**Staphylococcus aureus SAOUHSC_01279 – Hydrolase, alpha/beta fold family domain protein**

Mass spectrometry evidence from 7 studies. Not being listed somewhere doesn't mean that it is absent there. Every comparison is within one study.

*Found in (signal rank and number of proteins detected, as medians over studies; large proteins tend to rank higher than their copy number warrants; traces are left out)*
• cultured cells  #920 of 1600 (5 studies, 730 to 1100)

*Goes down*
• 3.13 µM I16 vs DMSO, stationary phase — Staphylococcus aureus NCTC 8325 cultures in stationary growth phase — 2.7x (n=3)

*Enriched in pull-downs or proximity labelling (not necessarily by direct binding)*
• 10 uM ML293 probe vs DMSO — probe-labelled lysate of Staphylococcus aureus NCTC 8325 cells, enriched on avidin beads — 79x (n=4)
• 1 uM ML293 probe vs DMSO — probe-labelled lysate of Staphylococcus aureus NCTC 8325 cells, enriched on avidin beads — 12x (n=4)
• MpPPyneOX probe pull-down vs DMSO control pull-down — streptavidin pull-downs of desthiobiotin-clicked proteins from Staphylococcus aureus NCTC 8325 cells — 3.3x (n=3)